## CELE_H06H21.8 – CHK kinase-like domain-containing protein in Caenorhabditis elegans [Q7YXH1]

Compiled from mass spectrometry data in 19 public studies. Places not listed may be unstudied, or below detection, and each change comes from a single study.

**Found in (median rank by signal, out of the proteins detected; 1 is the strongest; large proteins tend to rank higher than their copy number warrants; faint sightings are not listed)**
• whole animal: #1400 of 4700 (4 studies, 950 to 1500)
• gonad: #1400 of 2500 (1 study)
• whole organism: #2300 of 4800 (4 studies, 1300 to 2600)
• young adult: #2500 of 5200 (2 studies, 2100 to 2900)
• whole body: #2800 of 5100 (5 studies, 840 to 3200)

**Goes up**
• soluble fraction of lysate from non-synchronized hsp-17 deletion Caenorhabditis elegans heated at 37 °C; added Sip1 vs no added chaperone: 1.5x (n=4)

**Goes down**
• whole L1 larvae of Caenorhabditis elegans (wild type N2); UV-B (60 mJ/cm2, 6 h) vs mock treatment: 2.5x (n=5)
• whole L1 larvae of Caenorhabditis elegans lin-52(n771) mutants; UV-B (60 mJ/cm2, 6 h) vs mock treatment: 1.8x (n=5)
• insoluble protein aggregates from Caenorhabditis elegans; day 6 vs day 0, wild type: 20x (n=3)
• whole adult C. elegans worms; day 15 vs day 1 of adulthood, wild type: 2x (n=4)
• whole adult Caenorhabditis elegans worms fed E. coli HT115; adult day 12 vs adult day 2, both control RNAi: 3.6x (n=5)